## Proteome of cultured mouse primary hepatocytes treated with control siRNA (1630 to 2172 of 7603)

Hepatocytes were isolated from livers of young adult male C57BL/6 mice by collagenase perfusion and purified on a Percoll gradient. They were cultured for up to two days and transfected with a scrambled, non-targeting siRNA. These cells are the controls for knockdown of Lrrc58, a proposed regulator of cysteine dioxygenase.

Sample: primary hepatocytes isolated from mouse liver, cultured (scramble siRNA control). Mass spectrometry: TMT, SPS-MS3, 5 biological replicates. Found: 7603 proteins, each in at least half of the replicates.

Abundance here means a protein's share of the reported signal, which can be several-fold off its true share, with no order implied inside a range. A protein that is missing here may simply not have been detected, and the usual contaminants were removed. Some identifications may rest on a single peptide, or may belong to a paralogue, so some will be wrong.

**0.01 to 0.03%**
ATP-binding cassette sub-family F member 3 (Abcf3); Lysophosphatidylserine lipase ABHD12 (Abhd12); Monoacylglycerol lipase ABHD2 (Abhd2); Monoacylglycerol lipase ABHD6 (Abhd6); Actin-binding LIM protein 1 (Ablim1); BRISC complex subunit Abraxas 2 (Abraxas2); Acetyl-CoA acetyltransferase, cytosolic (Acat2); Golgi resident protein GCP60 (Acbd3); Acyl-coenzyme A thioesterase 13 (Acot13); Acyl-coenzyme A thioesterase 2, mitochondrial (Acot2); Fatty acid CoA ligase Acsl3 (Acsl3).
Acyl-coenzyme A synthetase ACSM2, mitochondrial (Acsm2); Actin-related protein 10 (Actr10); Actin-related protein 2 (Actr2); Aminoacylase-1 (Acy1); Double-stranded RNA-specific adenosine deaminase (Adar); Proteasomal ubiquitin receptor ADRM1 (Adrm1); Adenylosuccinate lyase (Adsl); AFG1-like ATPase (Afg1l); Arf-GAP domain and FG repeat-containing protein 1 (Agfg1); Acylglycerol kinase, mitochondrial (Agk); Protein argonaute-2 (Ago2).
1-acyl-sn-glycerol-3-phosphate acyltransferase beta (Agpat2); Protein ELYS (Ahctf1); Ferroptosis suppressor protein 1 (Aifm2); Aminoacyl tRNA synthase complex-interacting multifunctional protein 1 (Aimp1); Aminoacyl tRNA synthase complex-interacting multifunctional protein 2 (Aimp2); Aldo-keto reductase family 1 member D1 (Akr1d1); 1,5-anhydro-D-fructose reductase (Akr1e2); RAC-beta serine/threonine-protein kinase (Akt2); Delta-1-pyrroline-5-carboxylate synthase (Aldh18a1); Fructose-bisphosphate aldolase C (Aldoc); Alpha-1,3/1,6-mannosyltransferase ALG2 (Alg2).
Alpha-1,2-mannosyltransferase ALG9 (Alg9); Rabankyrin-5 (Ankfy1); Ankyrin repeat and LEM domain-containing protein 2 (Ankle2); Ankyrin repeat domain-containing protein 17 (Ankrd17); Acidic leucine-rich nuclear phosphoprotein 32 family member B (Anp32b); AP-1 complex subunit gamma-1 (Ap1g1); Apolipoprotein C-I (Apoc1); Beta-2-glycoprotein 1 (Apoh); Adenine phosphoribosyltransferase (Aprt); RNA helicase aquarius (Aqr); ADP-ribosylation factor 4 (Arf4).
ADP-ribosylation factor GTPase-activating protein 2 (Arfgap2); Brefeldin A-inhibited guanine nucleotide-exchange protein 2 (Arfgef2); Arfaptin-1 (Arfip1); Rho GTPase-activating protein 1 (Arhgap1); Rho guanine nucleotide exchange factor 12 (Arhgef12); E3 ubiquitin-protein ligase ARIH1 (Arih1); ADP-ribosylation factor-like protein 8B (Arl8b); Actin-related protein 2/3 complex subunit 1A (Arpc1a); Actin-related protein 2/3 complex subunit 1B (Arpc1b); Actin-related protein 2/3 complex subunit 3 (Arpc3); Actin-related protein 2/3 complex subunit 5 (Arpc5).
Arylsulfatase B (Arsb); Asialoglycoprotein receptor 1 (Asgr1); Asialoglycoprotein receptor 2 (Asgr2); V-type proton ATPase 116 kDa subunit a 1 (Atp6v0a1); V-type proton ATPase subunit d 1 (Atp6v0d1); V-type proton ATPase subunit B, brain isoform (Atp6v1b2); V-type proton ATPase subunit C 1 (Atp6v1c1); Methylglutaconyl-CoA hydratase, mitochondrial (Auh); BAR/IMD domain-containing adapter protein 2-like 1 (Baiap2l1); Cholinesterase (Bche); Biliverdin reductase A (Blvra).
BMS1 homolog, ribosome assembly protein (Yeast) (Bms1); Vesicle transport protein SEC20 (Bnip1); B-TFIID TATA-box-binding protein-associated factor 1 (Btaf1); C2 domain-containing protein 2 (C2cd2); Complement component C6 (C6); Complement component C8 beta chain (C8b); Carbonic anhydrase 5A, mitochondrial (Ca5a); Calpain-1 catalytic subunit (Capn1); F-actin-capping protein subunit alpha-2 (Capza2); F-actin-uncapping protein LRRC16A (Carmil1); Probable cysteine--tRNA ligase, mitochondrial (Cars2).
Caspase-8 (Casp8); Coiled-coil domain-containing protein 25 (Ccdc25); Mitochondrial potassium channel (Ccdc51); Coiled-coil domain-containing protein 93 (Ccdc93); Cell division cycle 5-like protein (Cdc5l); Cyclin-dependent kinase 11B (Cdk11b); CDKN2A-interacting protein (Cdkn2aip); Centromere protein V (Cenpv); Centrosomal protein of 170 kDa (Cep170); Acylcarnitine hydrolase (Ces2c); Complement factor H (Cfh).
Calcium homeostasis endoplasmic reticulum protein (Cherp); Charged multivesicular body protein 1a (Chmp1a); Anamorsin (Ciapin1); Chloride intracellular channel protein 1 (Clic1); Putative lipid scramblase CLPTM1 (Clptm1); Bifunctional coenzyme A synthase (Coasy); Conserved oligomeric Golgi complex subunit 3 (Cog3); Collagen alpha-1(XVIII) chain (Col18a1); Procollagen galactosyltransferase 1 (Colgalt1); COP9 signalosome complex subunit 2 (Cops2); COP9 signalosome complex subunit 3 (Cops3).
Ubiquinone biosynthesis O-methyltransferase, mitochondrial (Coq3); 2-methoxy-6-polyprenyl-1,4-benzoquinol methylase, mitochondrial (Coq5); Cytochrome c oxidase subunit 7A2, mitochondrial (Cox7a2); Cleavage and polyadenylation specificity factor subunit 3 (Cpsf3); Complement component receptor 1-like protein (Cr1l); Crk-like protein (Crkl); Tyrosine-protein kinase CSK (Csk); Casein kinase II subunit alpha' (Csnk2a2); Cathepsin F (Ctsf); Pro-cathepsin H (Ctsh); CWF19-like protein 2 (Cwf19l2).
Cytochrome b5 type B (Cyb5b); Cytochrome P450 2J6 (Cyp2j6); Dystroglycan 1 (Dag1); Drebrin-like protein (Dbnl); Dephospho-CoA kinase domain-containing protein (Dcakd); ATP-dependent RNA helicase DDX42 (Ddx42); Probable ATP-dependent RNA helicase DDX6 (Ddx6); 7-dehydrocholesterol reductase (Dhcr7); Dihydrofolate reductase (Dhfr); DnaJ homolog subfamily B member 12 (Dnajb12); DnaJ homolog subfamily B member 4 (Dnajb4).
Mitochondrial import inner membrane translocase subunit TIM14 (Dnajc19); DnaJ homolog subfamily C member 8 (Dnajc8); Dipeptidyl peptidase 2 (Dpp7); Developmentally-regulated GTP-binding protein 1 (Drg1); Desmoglein-2 (Dsg2); Nondiscriminating glutamyl-tRNA synthetase EARS2, mitochondrial (Ears2); Probable rRNA-processing protein EBP2 (Ebna1bp2); Ethylmalonyl-CoA decarboxylase (Echdc1); Evolutionarily conserved-signaling intermediate in Toll pathway, mitochondrial (Ecsit); Etoposide-induced protein 2.4 (Ei24); Interferon-induced, double-stranded RNA-activated protein kinase (Eif2ak2).
Translation initiation factor eIF2B subunit beta (Eif2b2); Eukaryotic translation initiation factor 2B, subunit 3 (Eif2b3); Eukaryotic translation initiation factor 4H (Eif4h); Zinc phosphodiesterase ELAC protein 2 (Elac2); ELAV-like protein 1 (Elavl1); Elongin-B (Elob); Emerin (Emd); Endonuclease G, mitochondrial (Endog); Ectonucleotide pyrophosphatase/phosphodiesterase family member 1 (Enpp1); Ephrin type-A receptor 2 (Epha2); Epidermal growth factor receptor substrate 15-like 1 (Eps15l1).
Erbin (Erbin); Endoplasmic reticulum-Golgi intermediate compartment protein 3 (Ergic3); Extended synaptotagmin-2 (Esyt2); Ecotropic viral integration site 5 protein (Evi5); RNA-binding protein EWS (Ewsr1); Exocyst complex component 4 (Exoc4); Coagulation factor V (F5); Oxaloacetate tautomerase Fahd2a, mitochondrial (Fahd2a); Protein Noxp20 (Fam114a1); Protein FAM162A (Fam162a); Protein FAM98A (Fam98a).
FAST kinase domain-containing protein 2, mitochondrial (Fastkd2); FAT atypical cadherin 1 (Fat1); Squalene synthase (Fdft1); Adrenodoxin, mitochondrial (Fdx1); NADPH:adrenodoxin oxidoreductase, mitochondrial (Fdxr); Peptidyl-prolyl cis-trans isomerase FKBP11 (Fkbp11); FK506-binding protein 15 (Fkbp15); Flotillin-1 (Flot1); pre-rRNA 2'-O-ribose RNA methyltransferase FTSJ3 (Ftsj3); Far upstream element-binding protein 1 (Fubp1); Far upstream element (FUSE)-binding protein 3 (Fubp3).
RNA-binding protein FUS (Fus); Ras GTPase-activating protein-binding protein 2 (G3bp2); Glucose-6-phosphate 1-dehydrogenase X (G6pdx); Galactose mutarotase (Galm); N-acetylgalactosamine-6-sulfatase (Galns); Polypeptide N-acetylgalactosaminyltransferase 2 (Galnt2); Guanidinoacetate N-methyltransferase (Gamt); Guanylate-binding protein 7 (Gbp7); Glucokinase regulatory protein (Gckr); ATPase GET3 (Get3); GRB10-interacting GYF protein 2 (Gigyf2).
Gap junction beta-1 protein (Gjb1); Beta-galactosidase (Glb1); Glutamine synthetase (Glul); Nucleoside diphosphate kinase (Gm20390); Predicted gene 20547 (Gm20547); GMP reductase 2 (Gmpr2); Glucosamine-6-phosphate deaminase 1 (Gnpda1); Golgin subfamily A member 4 (Golga4); Golgi reassembly-stacking protein 2 (Gorasp2); Glypican-4 (Gpc4); Glycerophosphocholine phosphodiesterase GPCPD1 (Gpcpd1).
Growth factor receptor-bound protein 2 (Grb2); Gasdermin-D (Gsdmd); Glutathione S-transferase A4 (Gsta4); Glutathione S-transferase Mu 2 (Gstm2); Glutathione S-transferase theta-1 (Gstt1); General transcription factor II-I (Gtf2i); General transcription factor 3C polypeptide 1 (Gtf3c1); Histone H2A.V (H2az2); Very-long-chain (3R)-3-hydroxyacyl-CoA dehydratase 2 (Hacd2); Very-long-chain (3R)-3-hydroxyacyl-CoA dehydratase 3 (Hacd3); Histidine--tRNA ligase, mitochondrial (Hars2).
Hemoglobin subunit beta-2 (Hbb-b2); Histone deacetylase 2 (Hdac2); Heme-binding protein 1 (Hebp1); High mobility group protein HMG-I/HMG-Y (Hmga1); 3-hydroxy-3-methylglutaryl-coenzyme A reductase (Hmgcr); Histamine N-methyltransferase (Hnmt); Heterogeneous nuclear ribonucleoprotein F (Hnrnpf); Heterogeneous nuclear ribonucleoprotein U-like protein 1 (Hnrnpul1); Protein Hook homolog 1 (Hook1); Protein Hook homolog 3 (Hook3); Heterochromatin protein 1-binding protein 3 (Hp1bp3).
15-hydroxyprostaglandin dehydrogenase [NAD(+)] (Hpgd); 3-keto-steroid reductase/17-beta-hydroxysteroid dehydrogenase 7 (Hsd17b7); Hydroxylysine kinase (Hykk); Indoleamine 2,3-dioxygenase 2 (Ido2); Interferon-induced helicase C domain-containing protein 1 (Ifih1); Antiviral innate immune response effector IFIT1 (Ifit1); Cation-independent mannose-6-phosphate receptor (Igf2r); Immunity-related GTPase family M protein 3 (Igtp); Inhibitor of carbonic anhydrase (Inhca); Integrator complex subunit 1 (Ints1); Integrator complex subunit 3 (Ints3).
Importin-5 (Ipo5); Isochorismatase domain-containing protein 1 (Isoc1); Integrin alpha-V (Itgav); Inosine triphosphate pyrophosphatase (Itpa); Intersectin-2 (Itsn2); Iodotyrosine deiodinase 1 (Iyd); KN motif and ankyrin repeat domain-containing protein 2 (Kank2); L-2-hydroxyglutarate dehydrogenase, mitochondrial (L2hgdh); Lysosome-associated membrane glycoprotein 1 (Lamp1); Lysosome-associated membrane glycoprotein 2 (Lamp2); La-related protein 7 (Larp7).
Lysocardiolipin acyltransferase 1 (Lclat1); LETM1 domain-containing protein 1 (Letmd1); Galectin-3 (Lgals3); Lipase maturation factor 1 (Lmf1); Phosphatidate phosphatase LPIN2 (Lpin2); Lipoma-preferred partner homolog (Lpp); Leucine-rich repeat-containing protein 47 (Lrrc47); Large subunit GTPase 1 homolog (Lsg1); Lipolysis-stimulated lipoprotein receptor (Lsr); Lanosterol synthase (Lss); Cell growth-regulating nucleolar protein (Lyar).
Tyrosine-protein kinase Lyn (Lyn); Acyl-protein thioesterase 2 (Lypla2); Cation-dependent mannose-6-phosphate receptor (M6pr); Mitotic spindle assembly checkpoint protein MAD1 (Mad1l1); Membrane-associated guanylate kinase, WW and PDZ domain-containing protein 3 (Magi3); m-AAA protease-interacting protein 1, mitochondrial (Maip1); Microtubule-associated protein 1S (Map1s); Dual specificity mitogen-activated protein kinase kinase 1 (Map2k1); Ensconsin (Map7); Calcium uniporter protein, mitochondrial (Mcu); Mediator of RNA polymerase II transcription subunit 4 (Med4).
LRP chaperone MESD (Mesd); Methionine aminopeptidase 1 (Metap1); MICOS complex subunit Mic10 (Micos10); Mixed lineage kinase domain-like protein (Mlkl); Corrinoid adenosyltransferase MMAB (Mmab); Protein MON2 homolog (Mon2); Motile sperm domain-containing protein 2 (Mospd2); Mitochondrial pyruvate carrier 1 (Mpc1); Myosin phosphatase Rho-interacting protein (Mprip); Methylthioribose-1-phosphate isomerase (Mri1); Large ribosomal subunit protein uL1m (Mrpl1).
Large ribosomal subunit protein uL10m (Mrpl10); Large ribosomal subunit protein uL11m (Mrpl11); Large ribosomal subunit protein bL12m (Mrpl12); Large ribosomal subunit protein uL15m (Mrpl15); Large ribosomal subunit protein uL16m (Mrpl16); Large ribosomal subunit protein uL22m (Mrpl22); Large ribosomal subunit protein bL27m (Mrpl27); Large ribosomal subunit protein uL3m (Mrpl3); Large ribosomal subunit protein mL44 (Mrpl44); Large ribosomal subunit protein mL45 (Mrpl45); Large ribosomal subunit protein mL46 (Mrpl46).
Large ribosomal subunit protein mL50 (Mrpl50); Small ribosomal subunit protein uS12m (Mrps12); Small ribosomal subunit protein mS22 (Mrps22); Small ribosomal subunit protein uS3m (Mrps24); Large ribosomal subunit protein mL65 (Mrps30); Small ribosomal subunit protein mS35 (Mrps35); Small ribosomal subunit protein uS5m (Mrps5); Metallothionein-2 (Mt2); Mitochondrial carrier homolog 2 (Mtch2); 5-formyltetrahydrofolate cyclo-ligase (Mthfs); Serine/threonine-protein kinase mTOR (Mtor).
Murinoglobulin-2 (Mug2); Mitochondrial ubiquitin ligase activator of NFKB 1 (Mul1); Mevalonate kinase (Mvk); Myeloid-derived growth factor (Mydgf); Myosin regulatory light chain 12B (Myl12b); Myosin light chain kinase, smooth muscle (Mylk); N-alpha-acetyltransferase 25, NatB auxiliary subunit (Naa25); Nascent polypeptide-associated complex subunit alpha, muscle-specific form (Naca); Alpha-N-acetylgalactosaminidase (Naga); Alpha-soluble NSF attachment protein (Napa); Nuclear autoantigenic sperm protein (Nasp).
N-acetyltransferase 8F1 (Nat8f1); Neurochondrin (Ncdn); Neutral cholesterol ester hydrolase 1 (Nceh1); BOS complex subunit NCLN (Ncln); Nuclear receptor coactivator 5 (Ncoa5); Nicastrin (Ncstn); NADH dehydrogenase [ubiquinone] 1 alpha subcomplex subunit 2 (Ndufa2); NADH dehydrogenase [ubiquinone] 1 alpha subcomplex subunit 5 (Ndufa5); NADH dehydrogenase [ubiquinone] 1 alpha subcomplex assembly factor 2 (Ndufaf2); Protein arginine methyltransferase NDUFAF7, mitochondrial (Ndufaf7); NADH dehydrogenase [ubiquinone] 1 beta subcomplex subunit 10 (Ndufb10).
NADH dehydrogenase [ubiquinone] 1 beta subcomplex subunit 6 (Ndufb6); NADH dehydrogenase [ubiquinone] 1 beta subcomplex subunit 9 (Ndufb9); NADH dehydrogenase [ubiquinone] iron-sulfur protein 5 (Ndufs5); Adaptin ear-binding coat-associated protein 1 (Necap1); NIF3-like protein 1 (Nif3l1); Deaminated glutathione amidase (Nit1); NLR family member X1 (Nlrx1); 60S ribosomal export protein NMD3 (Nmd3); Nicotinamide/nicotinic acid mononucleotide adenylyltransferase 3 (Nmnat3); Nucleolar protein 8 (Nol8); Nucleolar protein 14 (Nop14).
Probable 28S rRNA (cytosine-C(5))-methyltransferase (Nop2); Ribosyldihydronicotinamide dehydrogenase [quinone] (Nqo2); 5'(3')-deoxyribonucleotidase, cytosolic type (Nt5c); NEDD8 ultimate buster 1 (Nub1); Nucleobindin-1 (Nucb1); Diphosphoinositol polyphosphate phosphohydrolase 2 (Nudt4); ADP-ribose pyrophosphatase, mitochondrial (Nudt9); Nuclear pore complex protein Nup160 (Nup160); Nuclear RNA export factor 1 (Nxf1); OCIA domain-containing protein 1 (Ociad1); OCIA domain-containing protein 2 (Ociad2).
Protein odr-4 homolog (Odr4); Optineurin (Optn); Protein OS-9 (Os9); Oxysterol-binding protein-related protein 8 (Osbpl8); Oxidoreductase NAD-binding domain-containing protein 1 (Oxnad1); Polyadenylate-binding protein-interacting protein 1 (Paip1); Presenilin-associated rhomboid-like protein, mitochondrial (Parl); PAX3- and PAX7-binding protein 1 (Paxbp1); Poly(rC)-binding protein 2 (Pcbp2); Poly(rC)-binding protein 3 (Pcbp3); Phosphoenolpyruvate carboxykinase [GTP], mitochondrial (Pck2).
Protein-L-isoaspartate(D-aspartate) O-methyltransferase (Pcmt1); Proliferating cell nuclear antigen (Pcna); Phosphatidylcholine transfer protein (Pctp); PDZ and LIM domain protein 1 (Pdlim1); Pyridoxal kinase (Pdxk); Protein pelota homolog (Pelo); Xaa-Pro dipeptidase (Pepd); Pescadillo homolog (Pes1); Peroxisomal membrane protein 11A (Pex11a); Peroxisomal ATPase PEX6 (Pex6); 6-phosphogluconolactonase (Pgls).
Phosphopentomutase (Pgm2); Phosphoacetylglucosamine mutase (Pgm3); Glycerol-3-phosphate phosphatase (Pgp); Phosphatidylinositol 4-kinase type 2-alpha (Pi4k2a); Polymeric immunoglobulin receptor (Pigr); Phosphatidylserine decarboxylase proenzyme, mitochondrial (Pisd); Serine/threonine-protein kinase N2 (Pkn2); Pleckstrin homology domain-containing family A member 7 (Plekha7); Pyridoxal phosphate homeostasis protein (Plpbp); Plastin-1 (Pls1); Pinin (Pnn).
Calcium-independent phospholipase A2-gamma (Pnpla8); Amidophosphoribosyltransferase (Ppat); Protein phosphatase 1A (Ppm1a); Serine/threonine-protein phosphatase 2A catalytic subunit beta isoform (Ppp2cb); Serine/threonine-protein phosphatase 2A 56 kDa regulatory subunit alpha isoform (Ppp2r5a); Serine/threonine-protein phosphatase 6 regulatory subunit 3 (Ppp6r3); Protein arginine N-methyltransferase 5 (Prmt5); Vitamin K-dependent protein C (Proc); Serine/threonine-protein kinase PRP4 homolog (Prp4k); Pre-mRNA-processing factor 19 (Prpf19); U4/U6 small nuclear ribonucleoprotein Prp31 (Prpf31).
U4/U6 small nuclear ribonucleoprotein Prp4 (Prpf4); Protein PRRC1 (Prrc1); Protein PRRC2B (Prrc2b); Proteasome subunit alpha type-2 (Psma2); Proteasome subunit alpha type-7 (Psma7); Proteasome subunit beta type-1 (Psmb1); Proteasome subunit beta type-2 (Psmb2); Proteasome subunit beta type-6 (Psmb6); 26S proteasome non-ATPase regulatory subunit 7 (Psmd7); Proteasome activator complex subunit 4 (Psme4); Prostaglandin reductase 2 (Ptgr2).
Prostaglandin reductase-3 (Ptgr3); Tyrosine-protein phosphatase non-receptor type 11 (Ptpn11); Receptor-type tyrosine-protein phosphatase kappa (Ptprk); Poly(U)-binding-splicing factor PUF60 (Puf60); Pumilio homolog 3 (Pum3); Transcriptional regulator protein Pur-beta (Purb); Peroxisomal membrane protein 4 (Pxmp4); UPF0729 protein C18orf32 homolog (Q91WE4); Ras-related protein Rab-35 (Rab35); Ras-related protein Rab-6A (Rab6a); Ras-related protein Rab-9A (Rab9a).
DNA repair protein RAD50 (Rad50); mRNA export factor (Rae1); RNA-binding protein Raly (Raly); Ras-related protein Rap-1A (Rap1a); Ras-related protein Rap-1b (Rap1b); RNA-binding protein 10 (Rbm10); RNA-binding protein 12 (Rbm12); RNA-binding protein 12B-B (Rbm12b2); RNA-binding protein 15 (Rbm15); RNA-binding protein 47 (Rbm47); RNA-binding protein with multiple splicing (Rbpms).
Cis-retinol/3alpha hydroxysterol short-chain dehydrogenase-like protein (Rdh16f2); Receptor expression-enhancing protein 6 (Reep6); Protein RER1 (Rer1); Mitochondrial Rho GTPase 2 (Rhot2); Rapamycin-insensitive companion of mTOR (Rictor); Serine/threonine-protein kinase RIO3 (Riok3); Ribosomal oxygenase 2 (Riox2); E3 ubiquitin-protein ligase BRE1A (Rnf20); Large ribosomal subunit protein uL5 (Rpl11); Large ribosomal subunit protein eL22 (Rpl22); Large ribosomal subunit protein uL24 (Rpl26).
Large ribosomal subunit protein uL15 (Rpl27a); Large ribosomal subunit protein eL36 (Rpl36); Large ribosomal subunit protein eL38 (Rpl38); Large ribosomal subunit protein P2 (Rplp2); Small ribosomal subunit protein uS11 (Rps14); Ribosomal protein S6 kinase alpha-3 (Rps6ka3); Small ribosomal subunit protein eS7 (Rps7); Ras-related protein R-Ras (Rras); Ras-related protein R-Ras2 (Rras2); Ribosomal L1 domain-containing protein 1 (Rsl1d1); Ras suppressor protein 1 (Rsu1).
RNA polymerase-associated protein RTF1 homolog (Rtf1); Reticulon-3 (Rtn3); Serum amyloid A-1 protein (Saa1); SUMO-activating enzyme subunit 1 (Sae1); Spliceosome associated factor 3, U4/U6 recycling protein (Sart3); Ribosome maturation protein SBDS (Sbds); Lysosome membrane protein 2 (Scarb2); Selenocysteine lyase (Scly); Succinate dehydrogenase cytochrome b560 subunit, mitochondrial (Sdhc); Protein SEC13 homolog (Sec13); Protein transport protein Sec23B (Sec23b).
Sec24-related gene family, member B (S. cerevisiae) (Sec24b); Septin-6 (Septin6); Septin-7 (Septin7); Alpha-1-antitrypsin 1-1 (Serpina1a); Alpha-1-antitrypsin 1-4 (Serpina1d); Actin-histidine N-methyltransferase (Setd3); Sideroflexin-2 (Sfxn2); Sideroflexin-5 (Sfxn5); Protein Shroom2 (Shroom2); Solute carrier family 12 member 7 (Slc12a7); Monocarboxylate transporter 1 (Slc16a1).
Predicted gene, EG434674 (Slc22a28); Mitochondrial 2-oxodicarboxylate carrier (Slc25a21); Mitochondrial adenyl nucleotide antiporter SLC25A25 (Slc25a25); Mitochondrial coenzyme A transporter SLC25A42 (Slc25a42); Solute carrier family 25 member 45 (Slc25a45); Long-chain fatty acid transport protein 4 (Slc27a4); Sodium- and chloride-dependent GABA transporter 2 (Slc6a13); Sarcolemmal membrane-associated protein (Slmap); SWI/SNF-related matrix-associated actin-dependent regulator of chromatin subfamily A member 4 (Smarca4); SWI/SNF complex subunit SMARCC2 (Smarcc2); Sphingomyelin phosphodiesterase 2 (Smpd2).
U5 small nuclear ribonucleoprotein 40 kDa protein (Snrnp40); U1 small nuclear ribonucleoprotein A (Snrpa); NHP2-like protein 1 (Snu13); Sorting nexin-6 (Snx6); Cytospin-A (Specc1l); Serine/arginine repetitive matrix protein 1 (Srrm1); Serine/arginine-rich splicing factor 3 (Srsf3); Sulfiredoxin-1 (Srxn1); Translocon-associated protein subunit delta (Ssr4); Signal transducing adapter molecule 2 (Stam2); Metalloreductase STEAP4 (Steap4).
Stromal interaction molecule 1 (Stim1); Stomatin (Stom); Stomatin-like protein 2, mitochondrial (Stoml2); Spermatid perinuclear RNA-binding protein (Strbp); Syntaxin-binding protein 3 (Stxbp3); Succinyl-CoA:glutarate CoA-transferase (Sugct); SUN domain-containing protein 2 (Sun2); ATP-dependent RNA helicase SUPV3L1, mitochondrial (Supv3l1); Nesprin-2 (Syne2); Translational activator of cytochrome c oxidase 1 (Taco1); Tapasin (Tapbp).
Threonine--tRNA ligase 2, cytoplasmic (Tars3); TBC1 domain family member 15 (Tbc1d15); Tubulin-folding cofactor B (Tbcb); Tubulin-specific chaperone cofactor E-like protein (Tbcel); Serine/threonine-protein kinase TBK1 (Tbk1); Transcription elongation factor A protein 1 (Tcea1); Transcription elongation regulator 1 (Tcerg1); Treacle protein (Tcof1); Acyl-coenzyme A thioesterase THEM4 (Them4); THUMP domain-containing protein 1 (Thumpd1); Mitochondrial import inner membrane translocase subunit Tim10 (Timm10).
Transmembrane emp24 domain-containing protein 2 (Tmed2); Voltage-gated monoatomic cation channel TMEM109 (Tmem109); Tropomodulin-3 (Tmod3); Protein disulfide-isomerase TMX3 (Tmx3); 182 kDa tankyrase-1-binding protein (Tnks1bp1); Tensin-1 (Tns1); Tensin-3 (Tns3); Torsin-1A (Tor1a); Torsin-1A-interacting protein 1 (Tor1aip1); Torsin-1A-interacting protein 2 (Tor1aip2); Trafficking protein particle complex subunit 12 (Trappc12).
Trafficking protein particle complex 8 (Trappc8); E3 ubiquitin-protein ligase TRIM47 (Trim47); E3 ubiquitin-protein ligase TRIP12 (Trip12); tRNA methyltransferase 10 homolog C (Trmt10c); tRNA (uracil-5-)-methyltransferase homolog A (Trmt2a); Mitochondrial tRNA-specific 2-thiouridylase 1 (Trmu); CCA tRNA nucleotidyltransferase 1, mitochondrial (Trnt1); Tumor susceptibility gene 101 protein (Tsg101); Tubulin--tyrosine ligase-like protein 12 (Ttll12); Titin (Ttn); Gamma-taxilin (Txlng).
S-adenosyl-L-methionine-dependent tRNA 4-demethylwyosine synthase TYW1 (Tyw1); Ubiquitin-conjugating enzyme E2 L3 (Ube2l3); Ubiquitin-conjugating enzyme E2 variant 2 (Ube2v2); E3 ubiquitin-protein ligase UBR5 (Ubr5); Ubiquitin carboxyl-terminal hydrolase isozyme L5 (Uchl5); Ubiquitin carboxyl-terminal hydrolase 24 (Usp24); Small subunit processome component 20 homolog (Utp20); Protein VAC14 homolog (Vac14); Vesicle-associated membrane protein 8 (Vamp8); Valine--tRNA ligase, mitochondrial (Vars2); Vacuolar protein sorting-associated protein 29 (Vps29).
VPS35 endosomal protein-sorting factor-like (Vps35l); Vacuolar protein-sorting-associated protein 36 (Vps36); Wings apart-like protein homolog (Wapl); Tryptophan--tRNA ligase, cytoplasmic (Wars1); WD repeat-containing protein 11 (Wdr11); WD repeat-containing protein 26 (Wdr26); WD repeat-containing protein 3 (Wdr3); ATPase WRNIP1 (Wrnip1); Exportin-T (Xpot); Tyrosine--tRNA ligase, mitochondrial (Yars2); Y-box-binding protein 3 (Ybx3).
YTH domain-containing family protein 3 (Ythdf3); Zinc finger CCCH domain-containing protein 18 (Zc3h18); Zinc finger protein ZPR1 (Zpr1); Zinc finger Ran-binding domain-containing protein 2 (Zranb2).